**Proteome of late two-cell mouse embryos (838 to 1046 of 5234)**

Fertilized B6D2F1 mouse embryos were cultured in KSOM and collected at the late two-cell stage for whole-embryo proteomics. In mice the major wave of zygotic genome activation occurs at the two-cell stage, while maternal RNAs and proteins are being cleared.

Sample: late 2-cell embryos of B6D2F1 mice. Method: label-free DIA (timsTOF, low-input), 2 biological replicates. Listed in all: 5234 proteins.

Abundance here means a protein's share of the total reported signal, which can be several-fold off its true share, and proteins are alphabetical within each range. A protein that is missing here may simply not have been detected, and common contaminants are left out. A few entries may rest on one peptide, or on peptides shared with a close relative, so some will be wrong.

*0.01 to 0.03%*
* Aaas Aladin
* Abcf3 ATP-binding cassette sub-family F member 3
* Abi1 Abl interactor 1
* Abr Active breakpoint cluster region-related protein
* Acaa1a 3-ketoacyl-CoA thiolase A, peroxisomal
* Acad10 Acyl-CoA dehydrogenase family member 10
* Acadsb Short/branched chain specific acyl-CoA dehydrogenase, mitochondrial
* Acot9 Acyl-coenzyme A thioesterase 9, mitochondrial
* Actr1a Alpha-centractin
* Adrm1 Proteasomal ubiquitin receptor ADRM1
* Afdn Afadin
* Ap2m1 AP-2 complex subunit mu
* Arfip1 Arfaptin-1
* Arhgap1 Rho GTPase-activating protein 1
* Arhgap12 Rho GTPase-activating protein 12
* Arhgef7 Rho guanine nucleotide exchange factor 7
* Arl2 ADP-ribosylation factor-like protein 2
* Armc10 Armadillo repeat-containing protein 10
* Arpp19 cAMP-regulated phosphoprotein 19
* Atad3a ATPase family AAA domain-containing protein 3A
* Atp2c1 Calcium-transporting ATPase type 2C member 1
* Atp6v1d V-type proton ATPase subunit D
* Blmh Bleomycin hydrolase
* Bri3 Membrane protein BRI3
* Brox BRO1 domain-containing protein BROX
* Bscl2 Seipin
* Bsg Basigin
* C1qbp Complement component 1 Q subcomponent-binding protein, mitochondrial
* C2cd5 C2 domain-containing protein 5
* Cab39l Calcium-binding protein 39-like
* Camk2g Calcium/calmodulin-dependent protein kinase type II subunit gamma
* Carhsp1 Calcium-regulated heat stable protein 1
* Cc2d1b Coiled-coil and C2 domain-containing protein 1B
* Cd2ap CD2-associated protein
* Cdc37 Hsp90 co-chaperone Cdc37
* Cers6 Ceramide synthase 6
* Cisd1 CDGSH iron-sulfur domain-containing protein 1
* Clybl Citramalyl-CoA lyase, mitochondrial
* Cmpk2 UMP-CMP kinase 2, mitochondrial
* Cnn3 Calponin-3
* Cops8 COP9 signalosome complex subunit 8
* Copz1 Coatomer subunit zeta-1
* Cul2 Cullin-2
* Cwc25 Pre-mRNA-splicing factor CWC25 homolog
* Dad1 Dolichyl-diphosphooligosaccharide--protein glycosyltransferase subunit DAD1
* Dbi Acyl-CoA-binding protein
* Dhfr Dihydrofolate reductase
* Dnm2 Dynamin-2
* Eif2a Eukaryotic translation initiation factor 2A
* Eif2b1 Translation initiation factor eIF2B subunit alpha
* Eif2b4 Translation initiation factor eIF2B subunit delta
* Eif2s2 Eukaryotic translation initiation factor 2 subunit 2
* Eif4a3 Eukaryotic initiation factor 4A-III
* Eif4b Eukaryotic translation initiation factor 4B
* Eif4g2 Eukaryotic translation initiation factor 4 gamma 2
* Eif4h Eukaryotic translation initiation factor 4H
* Esyt1 Extended synaptotagmin-1
* Etfdh Electron transfer flavoprotein-ubiquinone oxidoreductase, mitochondrial
* Farsa Phenylalanine--tRNA ligase alpha subunit
* Fau Ubiquitin-like FUBI-ribosomal protein eS30 fusion protein
* Fhip1a FHF complex subunit HOOK-interacting protein 1A
* Fpgs Folylpolyglutamate synthase, mitochondrial
* Gdf9 Growth/differentiation factor 9
* Gfm1 Elongation factor G, mitochondrial
* Glo1 Lactoylglutathione lyase
* Glod4 Glyoxalase domain-containing protein 4
* Glud1 Glutamate dehydrogenase 1, mitochondrial
* Gmps GMP synthase [glutamine-hydrolyzing]
* Golga5 Golgin subfamily A member 5
* Gpcpd1 Glycerophosphocholine phosphodiesterase GPCPD1
* Gpx1 Glutathione peroxidase 1
* Gspt2 Eukaryotic peptide chain release factor GTP-binding subunit ERF3B
* H1-3 Histone H1.3
* Hmga2 High mobility group protein HMGI-C
* Hook1 Protein Hook homolog 1
* Htra2 Serine protease HTRA2, mitochondrial
* Ide Insulin-degrading enzyme
* Ifrd1 Interferon-related developmental regulator 1
* Il17ra Interleukin-17 receptor A
* Iqgap1 Ras GTPase-activating-like protein IQGAP1
* Kdm1b Lysine-specific histone demethylase 1B
* Kntc1 Kinetochore-associated protein 1
* Lactb Serine beta-lactamase-like protein LACTB, mitochondrial
* Lmnb1 Lamin-B1
* Lpcat1 Lysophosphatidylcholine acyltransferase 1
* Lrrc57 Leucine-rich repeat-containing protein 57
* Lsm14b Protein LSM14 homolog B
* Lsm4 U6 snRNA-associated Sm-like protein LSm4
* Lypla1 Acyl-protein thioesterase 1
* Map2k1 Dual specificity mitogen-activated protein kinase kinase 1
* Map2k2 Dual specificity mitogen-activated protein kinase kinase 2
* Map2k4 Dual specificity mitogen-activated protein kinase kinase 4
* Map3k19 Mitogen-activated protein kinase kinase kinase 19
* Mapk8 Mitogen-activated protein kinase 8
* Mcm2 DNA replication licensing factor MCM2
* Mcm3 DNA replication licensing factor MCM3
* Micu1 Calcium uptake protein 1, mitochondrial
* Mindy3 Ubiquitin carboxyl-terminal hydrolase MINDY-3
* Mob1b/Mob1a MOB kinase activator 1B
* Mocs3 Adenylyltransferase and sulfurtransferase MOCS3
* Msn Moesin
* Mthfd2 Bifunctional methylenetetrahydrofolate dehydrogenase/cyclohydrolase, mitochondrial
* Mtx1 Metaxin-1
* Myo1c Unconventional myosin-Ic
* Myo6 Unconventional myosin-VI
* Myrf Myelin regulatory factor
* Naa16 N-alpha-acetyltransferase 16, NatA auxiliary subunit
* Naalad2 N-acetylated-alpha-linked acidic dipeptidase 2
* Nadk2 NAD kinase 2, mitochondrial
* Nckap1 Nck-associated protein 1
* Ndufa12 NADH dehydrogenase [ubiquinone] 1 alpha subcomplex subunit 12
* Ndufa2 NADH dehydrogenase [ubiquinone] 1 alpha subcomplex subunit 2
* Ndufa9 NADH dehydrogenase [ubiquinone] 1 alpha subcomplex subunit 9, mitochondrial
* Ndufs2 NADH dehydrogenase [ubiquinone] iron-sulfur protein 2, mitochondrial
* Ndufs7 NADH dehydrogenase [ubiquinone] iron-sulfur protein 7, mitochondrial
* Ngly1 Peptide-N(4)-(N-acetyl-beta-glucosaminyl)asparagine amidase
* Nherf1 Na(+)/H(+) exchange regulatory cofactor NHE-RF1
* Nudt14 Uridine diphosphate glucose pyrophosphatase NUDT14
* Oat Ornithine aminotransferase, mitochondrial
* Otud6b Deubiquitinase OTUD6B
* Pacs1 Phosphofurin acidic cluster sorting protein 1
* Paics Bifunctional phosphoribosylaminoimidazole carboxylase/phosphoribosylaminoimidazole succinocarboxamide synthetase
* Pan2 PAN2-PAN3 deadenylation complex catalytic subunit Pan2
* Parp12 Protein mono-ADP-ribosyltransferase PARP12
* Paxbp1 PAX3- and PAX7-binding protein 1
* Pcbd1 Pterin-4-alpha-carbinolamine dehydratase
* Pcca Propionyl-CoA carboxylase alpha chain, mitochondrial
* Pdcd2l Programmed cell death protein 2-like
* Pfdn6 Prefoldin subunit 6
* Pik3ca Phosphatidylinositol 4,5-bisphosphate 3-kinase catalytic subunit alpha isoform
* Pik3r4 Phosphoinositide 3-kinase regulatory subunit 4
* Plin3 Perilipin-3
* Plxnb2 Plexin-B2
* Ppme1 Protein phosphatase methylesterase 1
* Ppp1cb Serine/threonine-protein phosphatase PP1-beta catalytic subunit
* Prkaa1 5'-AMP-activated protein kinase catalytic subunit alpha-1
* Prkcd Protein kinase C delta type
* Psmc3 26S proteasome regulatory subunit 6A
* Psmd13 26S proteasome non-ATPase regulatory subunit 13
* Psmd14 26S proteasome non-ATPase regulatory subunit 14
* Psmd7 26S proteasome non-ATPase regulatory subunit 7
* Psmd8 26S proteasome non-ATPase regulatory subunit 8
* Psme3 Proteasome activator complex subunit 3
* Psme4 Proteasome activator complex subunit 4
* Psmf1 Proteasome inhibitor PI31 subunit
* Pter N-acetyltaurine hydrolase
* Ptpa Serine/threonine-protein phosphatase 2A activator
* Ptpn18 Tyrosine-protein phosphatase non-receptor type 18
* Rab1b Ras-related protein Rab-1B
* Rab27a Ras-related protein Rab-27A
* Rab32 Ras-related protein Rab-32
* Rab9a Ras-related protein Rab-9A
* Racgap1 Rac GTPase-activating protein 1
* Rars2 Probable arginine--tRNA ligase, mitochondrial
* Rcc2 Protein RCC2
* Reep2 Receptor expression-enhancing protein 2
* Relch RAB11-binding protein RELCH
* Rhoa Transforming protein RhoA
* Rmdn1 Regulator of microtubule dynamics protein 1
* Rnf220 E3 ubiquitin-protein ligase Rnf220
* Rpa1 Replication protein A 70 kDa DNA-binding subunit
* Rpl13a Large ribosomal subunit protein uL13
* Rpl28 Large ribosomal subunit protein eL28
* Rpl35 Large ribosomal subunit protein uL29
* Rpl36 Large ribosomal subunit protein eL36
* Rplp0 Large ribosomal subunit protein uL10
* Rps10 Small ribosomal subunit protein eS10
* Rps29 Small ribosomal subunit protein uS14
* Rps3a Small ribosomal subunit protein eS1
* Rps8 Small ribosomal subunit protein eS8
* Sh3glb2 Endophilin-B2
* Sh3kbp1 SH3 domain-containing kinase-binding protein 1
* Slc25a10 Mitochondrial dicarboxylate carrier
* Slc25a35 Solute carrier family 25 member 35
* Slc7a6os Probable RNA polymerase II nuclear localization protein SLC7A6OS
* Snrpg Small nuclear ribonucleoprotein G
* Spag1 Sperm-associated antigen 1
* Spart Spartin
* Srsf7 Serine/arginine-rich splicing factor 7
* Stx5 Syntaxin-5
* Supt16h FACT complex subunit SPT16
* Syngr3 Synaptogyrin-3
* Taldo1 Transaldolase
* Tcl1b4 Protein TCL1B4
* Tigar Fructose-2,6-bisphosphatase TIGAR
* Tm9sf4 Transmembrane 9 superfamily member 4
* Tmsb10 Thymosin beta-10
* Tpt1 Translationally-controlled tumor protein
* Trappc3 Trafficking protein particle complex subunit 3
* Ttc38 Tetratricopeptide repeat protein 38
* Ttll12 Tubulin--tyrosine ligase-like protein 12
* Twf1 Twinfilin-1
* Uba3 NEDD8-activating enzyme E1 catalytic subunit
* Ube2d2 Ubiquitin-conjugating enzyme E2 D2
* Ube2z Ubiquitin-conjugating enzyme E2 Z
* Ubl4a Ubiquitin-like protein 4A
* Ubxn4 UBX domain-containing protein 4
* Upf1 Regulator of nonsense transcripts 1
* Usp28 Ubiquitin carboxyl-terminal hydrolase 28
* Usp46 Ubiquitin carboxyl-terminal hydrolase 46
* Vamp3 Vesicle-associated membrane protein 3
* Vcl Vinculin
* Vps33b Vacuolar protein sorting-associated protein 33B
* Vti1b Vesicle transport through interaction with t-SNAREs homolog 1B
* Wdr13 WD repeat-containing protein 13
* Wnk1 Serine/threonine-protein kinase WNK1
* Wnk2 Serine/threonine-protein kinase WNK2
* Wtap Pre-mRNA-splicing regulator WTAP
* Zw10 Centromere/kinetochore protein zw10 homolog